SELENOS, Selenoprotein S in Gallus gallus [E1C5C5]

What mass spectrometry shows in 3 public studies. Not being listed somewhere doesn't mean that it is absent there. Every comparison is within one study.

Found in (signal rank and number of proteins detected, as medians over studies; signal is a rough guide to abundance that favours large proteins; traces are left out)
  brain	#2700 of 6300 (1 study)
  liver	#3400 of 5300 (1 study)
  midbrain	#3600 of 5800 (1 study)